Band 4.1-like protein 4B (Epb41l4b) in Rattus norvegicus

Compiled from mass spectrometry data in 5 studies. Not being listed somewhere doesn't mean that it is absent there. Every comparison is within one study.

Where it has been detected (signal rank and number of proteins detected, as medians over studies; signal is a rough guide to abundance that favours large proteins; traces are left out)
* INS-1 cells  no. 3000 of 5000 (1 study)
* frontal cortex  no. 4400 of 6700 (1 study)
* hippocampus  no. 5100 of 8900 (2 studies, 4900 to 5400)
* INS-1E cells  no. 6200 of 10000 (1 study)

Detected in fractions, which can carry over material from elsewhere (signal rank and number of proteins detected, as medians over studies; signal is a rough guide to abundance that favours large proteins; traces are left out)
* INS-1E cells, nucleus  no. 2800 of 9300 (1 study)

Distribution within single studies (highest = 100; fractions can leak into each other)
* fractions of INS-1E cells: nucleus 100, whole 19, membranes 12, cytoplasm 9

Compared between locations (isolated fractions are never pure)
* nucleus vs total lysate [Rattus norvegicus INS-1E cells]: 5x higher (n=3)